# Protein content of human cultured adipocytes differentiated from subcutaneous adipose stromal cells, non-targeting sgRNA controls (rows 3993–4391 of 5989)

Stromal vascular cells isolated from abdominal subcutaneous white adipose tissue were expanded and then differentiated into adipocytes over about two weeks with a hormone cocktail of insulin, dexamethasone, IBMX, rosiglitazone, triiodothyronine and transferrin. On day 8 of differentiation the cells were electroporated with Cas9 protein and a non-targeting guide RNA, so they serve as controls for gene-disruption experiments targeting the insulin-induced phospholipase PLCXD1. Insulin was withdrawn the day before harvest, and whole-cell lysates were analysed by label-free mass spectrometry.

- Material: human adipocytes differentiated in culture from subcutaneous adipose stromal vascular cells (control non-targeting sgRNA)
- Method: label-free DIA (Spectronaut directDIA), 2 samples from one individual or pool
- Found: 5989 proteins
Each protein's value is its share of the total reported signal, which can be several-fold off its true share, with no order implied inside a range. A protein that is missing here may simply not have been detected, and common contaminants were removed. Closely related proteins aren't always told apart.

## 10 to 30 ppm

| gene | protein name |
| --- | --- |
| ACAD9 | Complex I assembly factor ACAD9, mitochondrial |
| ADAMTS15 | A disintegrin and metalloproteinase with thrombospondin motifs 15 |
| ADARB1 | Double-stranded RNA-specific editase 1 |
| ADIPOR2 | Adiponectin receptor protein 2 |
| ADSS2 | Adenylosuccinate synthetase isozyme 2 |
| AFAP1 | Actin filament-associated protein 1 |
| AGT | Angiotensinogen |
| AGTRAP | Type-1 angiotensin II receptor-associated protein |
| AKAP11 | A-kinase anchor protein 11 |
| ANAPC7 | Anaphase-promoting complex subunit 7 |
| ANKHD1 | Ankyrin repeat and KH domain-containing protein 1 |
| AOC2 | Amine oxidase [copper-containing] 2 |
| APAF1 | Apoptotic protease-activating factor 1 |
| ARFGEF1 | Brefeldin A-inhibited guanine nucleotide-exchange protein 1 |
| ARHGEF12 | Rho guanine nucleotide exchange factor 12 |
| ARID1A | AT-rich interactive domain-containing protein 1A |
| ARMH3 | Armadillo-like helical domain-containing protein 3 |
| ARSK | Arylsulfatase K |
| ASAP3 | Arf-GAP with SH3 domain, ANK repeat and PH domain-containing protein 3 |
| ATAD3B | ATPase family AAA domain-containing protein 3B |
| ATE1 | Isoform of O95260, Arginyl-tRNA--protein transferase 1 |
| ATG2B | Autophagy-related protein 2 homolog B |
| ATP11B | Isoform of Q9Y2G3, Phospholipid-transporting ATPase |
| ATP6V0A2 | V-type proton ATPase 116 kDa subunit a 2 |
| ATXN3 | Ataxin-3 |
| BAG5 | BAG family molecular chaperone regulator 5 |
| BAK1 | Bcl-2 homologous antagonist/killer |
| BBS7 | BBSome complex member BBS7 |
| BCAR1 | Breast cancer anti-estrogen resistance protein 1 |
| BDH1 | D-beta-hydroxybutyrate dehydrogenase, mitochondrial |
| BLOC1S1 | Biogenesis of lysosome-related organelles complex 1 subunit 1 |
| BLOC1S3 | Biogenesis of lysosome-related organelles complex 1 subunit 3 |
| BLOC1S5 | Biogenesis of lysosome-related organelles complex 1 subunit 5 |
| BMPER | BMP-binding endothelial regulator protein |
| BNIP2 | BCL2/adenovirus E1B 19 kDa protein-interacting protein 2 |
| BNIP3 | BCL2/adenovirus E1B 19 kDa protein-interacting protein 3 |
| BRAT1 | Integrator complex assembly factor BRAT1 |
| BTN3A3 | Butyrophilin subfamily 3 member A3 |
| C12orf57 | Protein C10 |
| C1QTNF5 | Complement C1q tumor necrosis factor-related protein 5 |
| C2CD2 | C2 domain-containing protein 2 |
| CAMSAP1 | Calmodulin-regulated spectrin-associated protein 1 |
| CAPN7 | Calpain-7 |
| CARMIL1 | F-actin-uncapping protein LRRC16A |
| CC2D1B | Coiled-coil and C2 domain-containing protein 1B |
| CCAR2 | Cell cycle and apoptosis regulator protein 2 |
| CD99L2 | CD99 antigen-like protein 2 |
| CDC16 | Cell division cycle protein 16 homolog |
| CDK12 | Cyclin-dependent kinase 12 |
| CDKN2C | Cyclin-dependent kinase 4 inhibitor C |
| CDR2L | Cerebellar degeneration-related protein 2-like |
| CDV3 | Protein CDV3 homolog |
| CEBPZ | CCAAT/enhancer-binding protein zeta |
| CHD1L | Chromodomain-helicase-DNA-binding protein 1-like |
| CHMP1A | Charged multivesicular body protein 1a |
| CHST14 | Carbohydrate sulfotransferase 14 |
| CIAPIN1 | Anamorsin |
| CLASP2 | CLIP-associating protein 2 |
| CLGN | Calmegin |
| CLK2 | Dual specificity protein kinase CLK2 |
| CLN3 | Battenin |
| CLPB | Mitochondrial disaggregase |
| COG4 | Conserved oligomeric Golgi complex subunit 4 |
| CRADD | Death domain-containing protein CRADD |
| CROCC | Rootletin |
| CSNK1D/CSNK1E | Casein kinase I isoform delta |
| CSNK1G3 | Casein kinase I isoform gamma-3 |
| CSTF3 | Cleavage stimulation factor subunit 3 |
| CTDP1 | RNA polymerase II subunit A C-terminal domain phosphatase |
| CTH | Cystathionine gamma-lyase |
| CTNNBL1 | Beta-catenin-like protein 1 |
| CTTNBP2NL | CTTNBP2 N-terminal-like protein |
| CWC22 | Pre-mRNA-splicing factor CWC22 homolog |
| CWF19L1 | CWF19-like protein 1 |
| CYB5R2 | NADH-cytochrome b5 reductase 2 |
| DCAF16 | DDB1- and CUL4-associated factor 16 |
| DDX23 | Probable ATP-dependent RNA helicase DDX23 |
| DDX50 | ATP-dependent RNA helicase DDX50 |
| DHRS1 | Dehydrogenase/reductase SDR family member 1 |
| DHX36 | ATP-dependent DNA/RNA helicase DHX36 |
| DIMT1 | Dimethyladenosine transferase |
| DMXL2 | DmX-like protein 2 |
| DNAJA3 | DnaJ homolog subfamily A member 3, mitochondrial |
| DNAJC2 | DnaJ homolog subfamily C member 2 |
| DOCK1 | Dedicator of cytokinesis protein 1 |
| DOCK10 | Dedicator of cytokinesis protein 10 |
| DOCK6 | Dedicator of cytokinesis protein 6 |
| DPP8 | Dipeptidyl peptidase 8 |
| DPY19L3 | Protein C-mannosyl-transferase DPY19L3 |
| DTD2 | D-aminoacyl-tRNA deacylase 2 |
| DUS3L | tRNA-dihydrouridine(47) synthase [NAD(P)(+)]-like |
| DUSP12 | Dual specificity protein phosphatase 12 |
| DYRK1A | Dual specificity tyrosine-phosphorylation-regulated kinase 1A |
| ECM2 | Extracellular matrix protein 2 |
| EEFSEC | Selenocysteine-specific elongation factor |
| EGLN1 | Egl nine homolog 1 |
| EIF2AK4 | eIF-2-alpha kinase GCN2 |
| EIF4EBP2 | Eukaryotic translation initiation factor 4E-binding protein 2 |
| ELAC2 | Zinc phosphodiesterase ELAC protein 2 |
| ENG | Endoglin |
| EPN3 | Epsin-3 |
| ERG28 | Ergosterol biosynthetic protein 28 homolog |
| EXOSC1 | Exosome complex component CSL4 |
| EXOSC7 | Exosome complex component RRP42 |
| F8A1 | 40-kDa huntingtin-associated protein |
| FAM120C | Constitutive coactivator of PPAR-gamma-like protein 2 |
| FAM20A | Pseudokinase FAM20A |
| FAR1 | Fatty acyl-CoA reductase 1 |
| FARP2 | FERM, ARHGEF and pleckstrin domain-containing protein 2 |
| FBXL15 | F-box/LRR-repeat protein 15 |
| FBXW2 | F-box/WD repeat-containing protein 2 |
| FCSK | L-fucose kinase |
| FEN1 | Flap endonuclease 1 |
| FER | Tyrosine-protein kinase Fer |
| FGGY | FGGY carbohydrate kinase domain-containing protein |
| FN3K | Fructosamine-3-kinase |
| FN3KRP | Ketosamine-3-kinase |
| FNBP1 | Formin-binding protein 1 |
| FNDC3B | Fibronectin type III domain-containing protein 3B |
| GABARAP | Gamma-aminobutyric acid receptor-associated protein |
| GAK | Cyclin-G-associated kinase |
| GAR1 | H/ACA ribonucleoprotein complex subunit 1 |
| GCHFR | GTP cyclohydrolase 1 feedback regulatory protein |
| GDI1 | Rab GDP dissociation inhibitor alpha |
| GEMIN4 | Gem-associated protein 4 |
| GFM1 | Elongation factor G, mitochondrial |
| GFPT2 | Glutamine--fructose-6-phosphate aminotransferase [isomerizing] 2 |
| GGA1 | ADP-ribosylation factor-binding protein GGA1 |
| GID4 | Glucose-induced degradation protein 4 homolog |
| GID8 | Glucose-induced degradation protein 8 homolog |
| GLCE | D-glucuronyl C5-epimerase |
| GLMN | Glomulin |
| GNB1L | Guanine nucleotide-binding protein subunit beta-like protein 1 |
| GPHN | Gephyrin |
| GRAMD4 | GRAM domain-containing protein 4 |
| GRPEL1 | GrpE protein homolog 1, mitochondrial |
| GRWD1 | Glutamate-rich WD repeat-containing protein 1 |
| GTF2F1 | General transcription factor IIF subunit 1 |
| GTF2H2C | General transcription factor IIH subunit 2-like protein |
| GTPBP10 | GTP-binding protein 10 |
| HDAC1 | Histone deacetylase 1 |
| HDAC7 | Histone deacetylase 7 |
| HEATR3 | HEAT repeat-containing protein 3 |
| HECTD4 | Probable E3 ubiquitin-protein ligase HECTD4 |
| HEXD | Hexosaminidase D |
| HIGD1A | HIG1 domain family member 1A, mitochondrial |
| HMGA2 | High mobility group protein HMGI-C |
| HSPB2 | Heat shock protein beta-2 |
| HTATIP2 | Protein HTATIP2 |
| IFT74 | Intraflagellar transport protein 74 homolog |
| IMP3 | U3 small nucleolar ribonucleoprotein protein IMP3 |
| INTS1 | Integrator complex subunit 1 |
| INTS8 | Integrator complex subunit 8 |
| IPO9 | Importin-9 |
| IRF2BP2 | Interferon regulatory factor 2-binding protein 2 |
| IRS2 | Insulin receptor substrate 2 |
| ITPK1 | Inositol-tetrakisphosphate 1-kinase |
| JAK1 | Tyrosine-protein kinase JAK1 |
| JMJD6 | Bifunctional arginine demethylase and lysyl-hydroxylase JMJD6 |
| JPT2 | Jupiter microtubule associated homolog 2 |
| KCTD10 | BTB/POZ domain-containing adapter for CUL3-mediated RhoA degradation protein 3 |
| KRIT1 | Krev interaction trapped protein 1 |
| KRR1 | KRR1 small subunit processome component homolog |
| LANCL2 | LanC-like protein 2 |
| LIMD1 | LIM domain-containing protein 1 |
| LMCD1 | LIM and cysteine-rich domains protein 1 |
| LPGAT1 | Acyl-CoA:lysophosphatidylglycerol acyltransferase 1 |
| LRRC8A | Volume-regulated anion channel subunit LRRC8A |
| LRRC8C | Volume-regulated anion channel subunit LRRC8C |
| LYAR | Cell growth-regulating nucleolar protein |
| LYRM1 | LYR motif-containing protein 1 |
| MAEA | E3 ubiquitin-protein transferase MAEA |
| MAK16 | Protein MAK16 homolog |
| MAP1A | Microtubule-associated protein 1A |
| MAP3K7 | Mitogen-activated protein kinase kinase kinase 7 |
| MBD2 | Methyl-CpG-binding domain protein 2 |
| MBNL2 | Muscleblind-like protein 2 |
| MED14 | Mediator of RNA polymerase II transcription subunit 14 |
| MFN1 | Mitofusin-1 |
| MIB2 | E3 ubiquitin-protein ligase MIB2 |
| MOCS1 | Molybdenum cofactor biosynthesis protein 1 |
| MORF4L1 | Mortality factor 4-like protein 1 |
| MPG | DNA-3-methyladenine glycosylase |
| MPHOSPH10 | U3 small nucleolar ribonucleoprotein protein MPP10 |
| MRAS | Ras-related protein M-Ras |
| MRGPRF | Mas-related G-protein coupled receptor member F |
| MRPL20 | Large ribosomal subunit protein bL20m |
| MRPL30 | Large ribosomal subunit protein uL30m |
| MRPL32 | Large ribosomal subunit protein bL32m |
| MRPL43 | Large ribosomal subunit protein mL43 |
| MRPS5 | Small ribosomal subunit protein uS5m |
| MRTFA | Myocardin-related transcription factor A |
| MSH6 | DNA mismatch repair protein Msh6 |
| MTA2 | Metastasis-associated protein MTA2 |
| MTAP | S-methyl-5'-thioadenosine phosphorylase |
| MTHFSD | Methenyltetrahydrofolate synthase domain-containing protein |
| MTIF3 | Translation initiation factor IF-3, mitochondrial |
| MTOR | Serine/threonine-protein kinase mTOR |
| MTPAP | Poly(A) RNA polymerase, mitochondrial |
| MXRA5 | Matrix-remodeling-associated protein 5 |
| MYO1E | Unconventional myosin-Ie |
| NAB2 | NGFI-A-binding protein 2 |
| NACC1 | Nucleus accumbens-associated protein 1 |
| NCEH1 | Neutral cholesterol ester hydrolase 1 |
| NCOR1 | Nuclear receptor corepressor 1 |
| NCOR2 | Nuclear receptor corepressor 2 |
| NDUFAF3 | NADH dehydrogenase [ubiquinone] 1 alpha subcomplex assembly factor 3 |
| NEXN | Nexilin |
| NFIC | Nuclear factor 1 C-type |
| NFIX | Nuclear factor 1 X-type |
| NHEJ1 | Non-homologous end-joining factor 1 |
| NOB1 | RNA-binding protein NOB1 |
| NSUN4 | 5-cytosine rRNA methyltransferase NSUN4 |
| NUDT16L1 | Tudor-interacting repair regulator protein |
| NUP35 | Nucleoporin NUP35 |
| OAF | Out at first protein homolog |
| OLFML3 | Olfactomedin-like protein 3 |
| OSBPL6 | Oxysterol-binding protein-related protein 6 |
| OSGEP | tRNA N6-adenosine threonylcarbamoyltransferase |
| OSGEPL1 | tRNA N6-adenosine threonylcarbamoyltransferase, mitochondrial |
| OTUD4 | OTU domain-containing protein 4 |
| OTUD7B | OTU domain-containing protein 7B |
| OXSR1 | Serine/threonine-protein kinase OSR1 |
| P4HTM | Transmembrane prolyl 4-hydroxylase |
| PACS1 | Phosphofurin acidic cluster sorting protein 1 |
| PACS2 | Phosphofurin acidic cluster sorting protein 2 |
| PAK1 | Serine/threonine-protein kinase PAK 1 |
| PAPOLA | Poly(A) polymerase alpha |
| PARP10 | Protein mono-ADP-ribosyltransferase PARP10 |
| PARS2 | Probable proline--tRNA ligase, mitochondrial |
| PARVB | Beta-parvin |
| PBRM1 | Protein polybromo-1 |
| PCDH18 | Protocadherin-18 |
| PDCL3 | Phosducin-like protein 3 |
| PDS5A | Sister chromatid cohesion protein PDS5 homolog A |
| PDS5B | Sister chromatid cohesion protein PDS5 homolog B |
| PEX11G | Peroxisomal membrane protein 11C |
| PFDN2 | Prefoldin subunit 2 |
| PGM2L1 | Glucose 1,6-bisphosphate synthase |
| PGPEP1 | Pyroglutamyl-peptidase 1 |
| PGS1 | CDP-diacylglycerol--glycerol-3-phosphate 3-phosphatidyltransferase, mitochondrial |
| PHC2 | Polyhomeotic-like protein 2 |
| PIGO | GPI ethanolamine phosphate transferase 3, catalytic subunit |
| PIP4K2B | Phosphatidylinositol 5-phosphate 4-kinase type-2 beta |
| PITPNM1 | Membrane-associated phosphatidylinositol transfer protein 1 |
| PLCD4 | 1-phosphatidylinositol 4,5-bisphosphate phosphodiesterase delta-4 |
| POLR1A | DNA-directed RNA polymerase I subunit RPA1 |
| POLR2G | DNA-directed RNA polymerase II subunit RPB7 |
| POLR2M | DNA-directed RNA polymerase II subunit GRINL1A |
| POLR3E | DNA-directed RNA polymerase III subunit RPC5 |
| POM121C | Nuclear envelope pore membrane protein POM 121C |
| POSTN | Periostin |
| PPHLN1 | Periphilin-1 |
| PPIP5K2 | Inositol hexakisphosphate and diphosphoinositol-pentakisphosphate kinase 2 |
| PPP1R1A | Protein phosphatase 1 regulatory subunit 1A |
| PPT2 | Lysosomal thioesterase PPT2 |
| PRAF2 | PRA1 family protein 2 |
| PREPL | Prolyl endopeptidase-like |
| PRKAR1B | cAMP-dependent protein kinase type I-beta regulatory subunit |
| PRKAR2B | cAMP-dependent protein kinase type II-beta regulatory subunit |
| PRUNE2 | Protein prune homolog 2 |
| PSMB9 | Proteasome subunit beta type-9 |
| PTDSS1 | Phosphatidylserine synthase 1 |
| PTGR3 | Prostaglandin reductase 3 |
| PTPN13 | Tyrosine-protein phosphatase non-receptor type 13 |
| PUM3 | Pumilio homolog 3 |
| PUS7 | Pseudouridylate synthase 7 homolog |
| PWP2 | Periodic tryptophan protein 2 homolog |
| PYCARD | Apoptosis-associated speck-like protein containing a CARD |
| RABEP1 | Rab GTPase-binding effector protein 1 |
| RABGEF1 | Rab5 GDP/GTP exchange factor |
| RABGGTB | Geranylgeranyl transferase type-2 subunit beta |
| RASAL2 | Ras GTPase-activating protein nGAP |
| RBM15 | RNA-binding protein 15 |
| RBM6 | RNA-binding protein 6 |
| RBX1 | E3 ubiquitin-protein ligase RBX1 |
| REEP5 | Receptor expression-enhancing protein 5 |
| RGN | Regucalcin |
| RNF114 | E3 ubiquitin-protein ligase RNF114 |
| ROBO1 | Roundabout homolog 1 |
| RPAP1 | RNA polymerase II-associated protein 1 |
| RPIA | Ribose-5-phosphate isomerase |
| RPL36A | Large ribosomal subunit protein eL42 |
| RPTOR | Regulatory-associated protein of mTOR |
| RRM1 | Ribonucleoside-diphosphate reductase large subunit |
| RSL24D1 | Probable ribosome biogenesis protein RLP24 |
| RSPO3 | R-spondin-3 |
| RTF2 | Replication termination factor 2 |
| SBF1 | Myotubularin-related protein 5 |
| SBF2 | Myotubularin-related protein 13 |
| SCIN | Scinderin |
| SEC61G | Protein transport protein Sec61 subunit gamma |
| SENP3 | Sentrin-specific protease 3 |
| SEPHS2 | Selenide, water dikinase 2 |
| SEPTIN5 | Septin-5 |
| SERPINB2 | Plasminogen activator inhibitor 2 |
| SETX | Probable helicase senataxin |
| SF3B6 | Splicing factor 3B subunit 6 |
| SFXN4 | Sideroflexin-4 |
| SGTB | Small glutamine-rich tetratricopeptide repeat-containing protein beta |
| SIRT3 | NAD-dependent protein deacetylase sirtuin-3, mitochondrial |
| SLC11A2 | Natural resistance-associated macrophage protein 2 |
| SLC16A2 | Monocarboxylate transporter 8 |
| SLC1A3 | Excitatory amino acid transporter 1 |
| SLC25A17 | Peroxisomal membrane protein PMP34 |
| SLC25A19 | Mitochondrial thiamine pyrophosphate carrier |
| SLC25A44 | Solute carrier family 25 member 44 |
| SLC29A1 | Equilibrative nucleoside transporter 1 |
| SLC35B2 | Adenosine 3'-phospho 5'-phosphosulfate transporter 1 |
| SLC37A4 | Glucose-6-phosphate exchanger SLC37A4 |
| SLC38A7 | Sodium-coupled neutral amino acid transporter 7 |
| SLC43A2 | Large neutral amino acids transporter small subunit 4 |
| SLC66A2 | Solute carrier family 66 member 2 |
| SLK | STE20-like serine/threonine-protein kinase |
| SMAD2 | Mothers against decapentaplegic homolog 2 |
| SMARCD2 | SWI/SNF-related matrix-associated actin-dependent regulator of chromatin subfamily D member 2 |
| SMARCE1 | SWI/SNF-related matrix-associated actin-dependent regulator of chromatin subfamily E member 1 |
| SMCHD1 | Structural maintenance of chromosomes flexible hinge domain-containing protein 1 |
| SMYD3 | Histone-lysine N-methyltransferase SMYD3 |
| SNRPC | U1 small nuclear ribonucleoprotein C |
| SNX13 | Sorting nexin-13 |
| SPATS2L | SPATS2-like protein |
| SPPL2B | Signal peptide peptidase-like 2B |
| ST6GALNAC4 | Alpha-N-acetyl-neuraminyl-2,3-beta-galactosyl-1,3-N-acetyl-galactosaminide alpha-2,6-sialyltransferase |
| STAMBP | STAM-binding protein |
| STARD3NL | STARD3 N-terminal-like protein |
| STARD5 | StAR-related lipid transfer protein 5 |
| STING1 | Stimulator of interferon genes protein |
| STX10 | Syntaxin-10 |
| STX12 | Syntaxin-12 |
| SYNPO | Synaptopodin |
| TAMM41 | Phosphatidate cytidylyltransferase, mitochondrial |
| TANC1 | Protein TANC1 |
| TANGO6 | Transport and Golgi organization protein 6 homolog |
| TAP2 | Isoform of Q03519, Antigen peptide transporter 2 |
| TATDN3 | Deoxyribonuclease TATDN3 |
| TBC1D10B | TBC1 domain family member 10B |
| TBCEL | Tubulin-specific chaperone cofactor E-like protein |
| TBL1XR1 | F-box-like/WD repeat-containing protein TBL1XR1 |
| TCF25 | Ribosome quality control complex subunit TCF25 |
| TFIP11 | Tuftelin-interacting protein 11 |
| THOC3 | THO complex subunit 3 |
| THOC6 | THO complex subunit 6 |
| TLE1 | Transducin-like enhancer protein 1 |
| TMCO3 | Transmembrane and coiled-coil domain-containing protein 3 |
| TMEM120B | Transmembrane protein 120B |
| TMEM143 | Transmembrane protein 143 |
| TMEM168 | Transmembrane protein 168 |
| TMUB1 | Transmembrane and ubiquitin-like domain-containing protein 1 |
| TOE1 | Target of EGR1 protein 1 |
| TOP2B | DNA topoisomerase 2-beta |
| TOR1AIP2 | Torsin-1A-interacting protein 2 |
| TP53BP2 | Apoptosis-stimulating of p53 protein 2 |
| TPMT | Thiopurine S-methyltransferase |
| TPRG1L | Tumor protein p63-regulated gene 1-like protein |
| TRAM2 | Translocating chain-associated membrane protein 2 |
| TRAPPC1 | Trafficking protein particle complex subunit 1 |
| TRAPPC12 | Trafficking protein particle complex subunit 12 |
| TRAPPC4 | Trafficking protein particle complex subunit 4 |
| TRAPPC9 | Trafficking protein particle complex subunit 9 |
| TRIM2 | Isoform of Q9C040, Tripartite motif-containing protein 2 |
| TRIM22 | E3 ubiquitin-protein ligase TRIM22 |
| TRMT61B | tRNA (adenine(58)-N(1))-methyltransferase, mitochondrial |
| TRPV2 | Transient receptor potential cation channel subfamily V member 2 |
| TSKU | Tsukushi |
| TUBGCP4 | Gamma-tubulin complex component 4 |
| TXNL4A | Thioredoxin-like protein 4A |
| TYK2 | Non-receptor tyrosine-protein kinase TYK2 |
| UBAC2 | Ubiquitin-associated domain-containing protein 2 |
| UBE2K | Ubiquitin-conjugating enzyme E2 K |
| UBE2R2 | Ubiquitin-conjugating enzyme E2 R2 |
| UFSP2 | Ufm1-specific protease 2 |
| UGGT2 | UDP-glucose:glycoprotein glucosyltransferase 2 |
| USF1/USF2 | Upstream stimulatory factor 1 |
| USP39 | Ubiquitin carboxyl-terminal hydrolase 39 |
| UTP25 | U3 small nucleolar RNA-associated protein 25 homolog |
| VARS2 | Valine--tRNA ligase, mitochondrial |
| VPS13A | Intermembrane lipid transfer protein VPS13A |
| VPS52 | Vacuolar protein sorting-associated protein 52 homolog |
| VSTM4 | V-set and transmembrane domain-containing protein 4 |
| VTI1A | Vesicle transport through interaction with t-SNAREs homolog 1A |
| WASF2 | Actin-binding protein WASF2 |
| WBP11 | WW domain-binding protein 11 |
| WDFY3 | WD repeat and FYVE domain-containing protein 3 |
| WDR18 | WD repeat-containing protein 18 |
| WDR43 | WD repeat-containing protein 43 |
| WDR74 | WD repeat-containing protein 74 |
| WTAP | Pre-mRNA-splicing regulator WTAP |
| XIAP | E3 ubiquitin-protein ligase XIAP |
| XXYLT1 | Xyloside xylosyltransferase 1 |
| XYLB | Xylulose kinase |
| YIF1B | Protein YIF1B |
| YTHDC2 | 3'-5' RNA helicase YTHDC2 |
| ZBTB20 | Zinc finger and BTB domain-containing protein 20 |
| ZC3H4 | Zinc finger CCCH domain-containing protein 4 |
| ZC3H7B | Zinc finger CCCH domain-containing protein 7B |
| ZFP36L1 | mRNA decay activator protein ZFP36L1 |
| ZFP91 | E3 ubiquitin-protein ligase ZFP91 |
| ZNF326 | DBIRD complex subunit ZNF326 |